LPU83_0926 – Aldo-keto reductase family 1 member C1 homolog in Rhizobium favelukesii [W6R5Q4]

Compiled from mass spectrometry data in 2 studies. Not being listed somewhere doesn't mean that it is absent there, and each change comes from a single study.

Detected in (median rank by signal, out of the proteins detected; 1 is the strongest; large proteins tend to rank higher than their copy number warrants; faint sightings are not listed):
cultured cells [rank 790 of 3300 (1 study)]

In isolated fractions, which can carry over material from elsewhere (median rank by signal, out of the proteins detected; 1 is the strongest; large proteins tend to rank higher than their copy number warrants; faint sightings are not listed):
cultured cells, cytosol [rank 280 of 1800 (1 study)]
cultured cells, membranes [rank 710 of 2800 (1 study)]